# Proteins detected in whole-cell lysate of Caulobacter vibrioides (1 to 194 of 388)

Exponentially growing Caulobacter vibrioides cells were fixed, lysed without separating cytoplasm from periplasm, solubilized in SDS and digested for label-free mass spectrometry. The cells come from a study of a tipR deletion mutant, in which loss of the TipR repressor keeps the RND efflux pump AcrAB2-NodT constantly switched on, and of how such cells cope with a one-hour copper sulfate challenge. This material pools all strains and conditions, with and without copper, without distinguishing them.

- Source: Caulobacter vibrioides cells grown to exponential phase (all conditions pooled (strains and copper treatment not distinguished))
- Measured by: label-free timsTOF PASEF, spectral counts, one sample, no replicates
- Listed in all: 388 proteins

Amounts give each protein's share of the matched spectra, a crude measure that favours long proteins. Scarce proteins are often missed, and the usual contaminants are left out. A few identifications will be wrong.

- groL, Chaperonin GroEL | 24000 ppm
- rpoC, DNA-directed RNA polymerase subunit beta' | 21000 ppm
- rpoB, DNA-directed RNA polymerase subunit beta | 17000 ppm
- tuf, Elongation factor Tu | 16000 ppm
- CA606_16310, 30S ribosomal protein S1 | 15000 ppm
- fusA, Elongation factor G | 14000 ppm
- B7Z12_01575, Alanine dehydrogenase | 12000 ppm
- dnaK, Chaperone protein DnaK | 12000 ppm
- tig, Trigger factor | 11000 ppm
- atpA, ATP synthase subunit alpha | 11000 ppm
- rplB, Large ribosomal subunit protein uL2 | 10000 ppm
- pnp, Polyribonucleotide nucleotidyltransferase | 9700 ppm
- atpD, ATP synthase subunit beta | 9100 ppm
- rplY, Large ribosomal subunit protein bL25 | 8400 ppm
- eno, Enolase | 8200 ppm
- CA606_16780, OmpA-like domain-containing protein | 8200 ppm
- sucC, Succinate--CoA ligase | 7800 ppm
- B7Z12_13475, HU family DNA-binding protein | 7800 ppm
- rpsC, Small ribosomal subunit protein uS3 | 7600 ppm
- rpoA, DNA-directed RNA polymerase subunit alpha | 7600 ppm
- rplA, Large ribosomal subunit protein uL1 | 7100 ppm
- rho, Transcription termination factor Rho | 6700 ppm
- rpsB, Small ribosomal subunit protein uS2 | 6700 ppm
- B7Z12_09830, Dihydrolipoyl dehydrogenase | 6300 ppm
- CA606_08665, TonB-dependent hemoglobin/transferrin/lactoferrin family receptor | 6100 ppm
- rplN, Large ribosomal subunit protein uL14 | 5800 ppm
- B7Z12_01260, Glutamate dehydrogenase | 5800 ppm
- rpsD, Small ribosomal subunit protein uS4 | 5800 ppm
- tsf, Elongation factor Ts | 5800 ppm
- rplE, Large ribosomal subunit protein uL5 | 5800 ppm
- B7Z12_03565, Isocitrate dehydrogenase | 5600 ppm
- rplD, Large ribosomal subunit protein uL4 | 5600 ppm
- CA606_05655, TonB-dependent receptor | 5600 ppm
- CA606_11535, Bifunctional protein PutA | 5400 ppm
- CA606_04855, TonB-dependent receptor | 5400 ppm
- rplC, Large ribosomal subunit protein uL3 | 5200 ppm
- rpsF, Small ribosomal subunit protein bS6 | 5200 ppm
- CA606_17535, aminomethyltransferase | 5000 ppm
- rpsM, Small ribosomal subunit protein uS13 | 5000 ppm
- acnA, Aconitate hydratase | 4800 ppm
- B7Z12_12555, Acetyl-CoA acetyltransferase | 4800 ppm
- alaS, Alanine--tRNA ligase | 4800 ppm
- ahcY, Adenosylhomocysteinase | 4500 ppm
- mdh, Malate dehydrogenase | 4500 ppm
- rpsK, Small ribosomal subunit protein uS11 | 4500 ppm
- CA606_15155, Methionine adenosyltransferase | 4500 ppm
- B7Z12_08850, Citrate synthase | 4500 ppm
- B7Z12_09850, Dihydrolipoyllysine-residue succinyltransferase component of 2-oxoglutarate dehydrogenase complex | 4300 ppm
- gap, Type I glyceraldehyde-3-phosphate dehydrogenase | 4300 ppm
- sucD, Succinate--CoA ligase | 4300 ppm
- CA606_00590, Alkyl hydroperoxide reductase C | 4300 ppm
- rplI, Large ribosomal subunit protein bL9 | 4100 ppm
- CA606_02605, Phasin family protein | 4100 ppm
- glnA, Glutamine synthetase | 4100 ppm
- rpsE, Small ribosomal subunit protein uS5 | 4100 ppm
- pdhA, Pyruvate dehydrogenase E1 component subunit alpha | 4100 ppm
- rplQ, Large ribosomal subunit protein bL17 | 4100 ppm
- rplO, Large ribosomal subunit protein uL15 | 4100 ppm
- rplU, Large ribosomal subunit protein bL21 | 3900 ppm
- gcvPB, Probable glycine dehydrogenase (decarboxylating) subunit 2 | 3900 ppm
- ndk, Nucleoside diphosphate kinase | 3900 ppm
- CA606_05865, Pyruvate, phosphate dikinase | 3900 ppm
- CA606_00555, TonB-dependent siderophore receptor | 3900 ppm
- CA606_04995, NADH-quinone oxidoreductase | 3900 ppm
- carB, Carbamoyl phosphate synthase large chain | 3900 ppm
- mreB, Cell shape-determining protein MreB | 3900 ppm
- rne, Ribonuclease E | 3700 ppm
- CA606_05760, Pyruvate dehydrogenase E1 component subunit beta | 3700 ppm
- rplF, Large ribosomal subunit protein uL6 | 3700 ppm
- rplX, Large ribosomal subunit protein uL24 | 3700 ppm
- CA606_01835, Cold-shock protein | 3500 ppm
- rpsU, Small ribosomal subunit protein bS21 | 3500 ppm
- argG, Argininosuccinate synthase | 3500 ppm
- bamA, Outer membrane protein assembly factor BamA | 3500 ppm
- CA606_09535, Flagellar motor protein MotA | 3500 ppm
- rpsS, Small ribosomal subunit protein uS19 | 3500 ppm
- gyrA, DNA gyrase subunit A | 3500 ppm
- CA606_05755, Acetyltransferase component of pyruvate dehydrogenase complex | 3200 ppm
- rpsL, Small ribosomal subunit protein uS12 | 3200 ppm
- rpsG, Small ribosomal subunit protein uS7 | 3200 ppm
- rplS, Large ribosomal subunit protein bL19 | 3200 ppm
- rpoD, RNA polymerase sigma factor RpoD | 3200 ppm
- metE, 5-methyltetrahydropteroyltriglutamate--homocysteine methyltransferase | 3200 ppm
- rplJ, Large ribosomal subunit protein uL10 | 3200 ppm
- B7Z12_06550, Indolepyruvate ferredoxin oxidoreductase | 3200 ppm
- pepA, Probable cytosol aminopeptidase | 3200 ppm
- rpsH, Small ribosomal subunit protein uS8 | 3000 ppm
- rplK, Large ribosomal subunit protein uL11 | 3000 ppm
- rplW, Large ribosomal subunit protein uL23 | 3000 ppm
- B7Z12_14635, NADH-quinone oxidoreductase subunit E | 3000 ppm
- gatA, Glutamyl-tRNA(Gln) amidotransferase subunit A | 3000 ppm
- gcvPA, Probable glycine dehydrogenase (decarboxylating) subunit 1 | 3000 ppm
- thrS, Threonine--tRNA ligase | 3000 ppm
- gatB, Aspartyl/glutamyl-tRNA(Asn/Gln) amidotransferase subunit B | 3000 ppm
- lon, Lon protease | 3000 ppm
- CA606_02990, Long-chain fatty acid transporter | 3000 ppm
- B7Z12_14115, Response regulator | 3000 ppm
- secA, Protein translocase subunit SecA | 3000 ppm
- rpsR, Small ribosomal subunit protein bS18 | 3000 ppm
- B7Z12_15455, Outer membrane chaperone Skp | 2800 ppm
- CA606_15020, 3-hydroxyacyl-CoA dehydrogenase | 2800 ppm
- frr, Ribosome-recycling factor | 2800 ppm
- glyA, Serine hydroxymethyltransferase | 2800 ppm
- bipA, Large ribosomal subunit assembly factor BipA | 2800 ppm
- infB, Translation initiation factor IF-2 | 2800 ppm
- B7Z12_02710, TonB-dependent receptor | 2800 ppm
- fabG, 3-oxoacyl-[acyl-carrier-protein] reductase | 2800 ppm
- rplL, Large ribosomal subunit protein bL12 | 2800 ppm
- yajC, Sec translocon accessory complex subunit YajC | 2800 ppm
- groES, Co-chaperonin GroES | 2800 ppm
- rpsQ, Small ribosomal subunit protein uS17 | 2600 ppm
- CA606_16595, Succinate dehydrogenase iron-sulfur subunit | 2600 ppm
- rpsI, Small ribosomal subunit protein uS9 | 2600 ppm
- accC, Biotin carboxylase | 2600 ppm
- CA606_08865, TraB/GumN family protein | 2600 ppm
- CA606_16590, Succinate dehydrogenase flavoprotein subunit | 2600 ppm
- B7Z12_03485, Peptidase | 2600 ppm
- rpiA, Ribose-5-phosphate isomerase A | 2600 ppm
- clpX, ATP-dependent Clp protease ATP-binding subunit ClpX | 2600 ppm
- CA606_09635, PspA/IM30 family protein | 2600 ppm
- CA606_04585, TonB-dependent receptor | 2400 ppm
- lepA, Elongation factor 4 | 2400 ppm
- B7Z12_01670, 3-hydroxy-2-methylbutyryl-CoA dehydrogenase | 2400 ppm
- rpsT, Small ribosomal subunit protein bS20 | 2400 ppm
- rpmC, Large ribosomal subunit protein uL29 | 2400 ppm
- B7Z12_21060, Elongation factor Tu | 2400 ppm
- rpmB, Large ribosomal subunit protein bL28 | 2400 ppm
- ftsH, ATP-dependent zinc metalloprotease FtsH | 2400 ppm
- CA606_19565, Electron transfer flavoprotein subunit alpha | 2400 ppm
- B7Z12_15535, Cobalamin biosynthesis protein CobW | 2400 ppm
- CA606_19570, Electron transfer flavoprotein subunit beta | 2400 ppm
- B7Z12_07665, Intermediate filament-like cell shape determinant CreS | 2400 ppm
- valS, Valine--tRNA ligase | 2400 ppm
- B7Z12_12650, 4-hydroxyphenylpyruvate dioxygenase | 2400 ppm
- B7Z12_03715, Acetyl-CoA acetyltransferase | 2400 ppm
- purL, Phosphoribosylformylglycinamidine synthase subunit PurL | 2400 ppm
- rplM, Large ribosomal subunit protein uL13 | 2200 ppm
- CA606_11525, Transporter | 2200 ppm
- CA606_14555, non-specific protein-tyrosine kinase | 2200 ppm
- B7Z12_06055, Glutathione-dependent peroxiredoxin | 2200 ppm
- CA606_01730, Insulinase family protein | 2200 ppm
- B7Z12_12185, CarD family transcriptional regulator | 2200 ppm
- petA, Ubiquinol-cytochrome c reductase iron-sulfur subunit | 2200 ppm
- CA606_13485, DsbA family protein | 2200 ppm
- rpsJ, Small ribosomal subunit protein uS10 | 2200 ppm
- argB, Acetylglutamate kinase | 2200 ppm
- efp, Elongation factor P | 2200 ppm
- pgk, Phosphoglycerate kinase | 2200 ppm
- nusA, Transcription termination/antitermination protein NusA | 2200 ppm
- rplR, Large ribosomal subunit protein uL18 | 2200 ppm
- CA606_12365, Beta-ketoacyl-ACP reductase | 2200 ppm
- rplV, Large ribosomal subunit protein uL22 | 2200 ppm
- CA606_09735, Adenylosuccinate lyase | 2200 ppm
- B7Z12_08500, Malonyl CoA-acyl carrier protein transacylase | 2200 ppm
- lpdA, Dihydrolipoyl dehydrogenase | 2200 ppm
- guaB, Inosine-5'-monophosphate dehydrogenase | 2200 ppm
- CA606_05500, DEAD-box ATP-dependent RNA helicase RhpA | 2200 ppm
- B7Z12_15235, Uncharacterized protein | 1900 ppm
- secD, Protein translocase subunit SecD | 1900 ppm
- CA606_18740, TonB-dependent receptor | 1900 ppm
- CA606_03795, Phosphate ABC transporter substrate-binding protein | 1900 ppm
- gyrB, DNA gyrase subunit B | 1900 ppm
- B7Z12_00745, Polyribonucleotide nucleotidyltransferase | 1900 ppm
- atpH, ATP synthase subunit delta | 1900 ppm
- B7Z12_05190, Peptidase M13 | 1900 ppm
- B7Z12_01935, Deoxyhypusine synthase-like protein | 1900 ppm
- CA606_13950, Autotransporter domain-containing protein | 1900 ppm
- sucA, 2-oxoglutarate dehydrogenase E1 component | 1900 ppm
- CA606_09530, Biopolymer transporter ExbD | 1900 ppm
- CA606_10470, TonB-dependent receptor | 1900 ppm
- CA606_13385, Uncharacterized protein | 1900 ppm
- atpG, ATP synthase gamma chain | 1900 ppm
- B7Z12_04420, NADP-dependent malic enzyme | 1700 ppm
- CA606_15000, 3-methylmercaptopropionyl-CoA dehydrogenase | 1700 ppm
- CA606_14560, Outer membrane beta-barrel protein | 1700 ppm
- coxB, Cytochrome c oxidase subunit 2 | 1700 ppm
- B7Z12_12210, 2-oxoglutarate-dependent ethylene/succinate-forming enzyme | 1700 ppm
- B7Z12_10410, Alpha/beta hydrolase | 1700 ppm
- greA, Transcription elongation factor GreA | 1700 ppm
- CA606_16500, NADP-dependent malic enzyme | 1700 ppm
- fumC, Fumarate hydratase class II | 1700 ppm
- CA606_04175, Peptidyl-prolyl cis-trans isomerase | 1700 ppm
- aspS, Aspartate--tRNA(Asp/Asn) ligase | 1700 ppm
- trpS, Tryptophan--tRNA ligase | 1700 ppm
- CA606_03895, Aminotransferase | 1700 ppm
- thiC, Phosphomethylpyrimidine synthase | 1700 ppm
- CA606_15615, 3-oxoacyl-[acyl-carrier-protein] synthase 1 | 1700 ppm
- CA606_02345, TonB-dependent receptor | 1700 ppm
- B7Z12_01425, Peptidase M20 | 1700 ppm
- CA606_04990, NADH-quinone oxidoreductase subunit F | 1700 ppm
- rpsO, Small ribosomal subunit protein uS15 | 1500 ppm
- B7Z12_22165, Stomatin/prohibitin-like protein | 1500 ppm
- CA606_02285, FAA hydrolase family protein | 1500 ppm
- CA606_11340, Aspartokinase | 1500 ppm

The most abundant proteins are the expected core of a growing bacterium: the GroEL and DnaK chaperones, RNA polymerase subunits, elongation factors Tu and G, ribosomal proteins and ATP synthase. Several TonB-dependent outer-membrane receptors are also prominent. Values are each protein's share of spectral counts, not absolute amounts.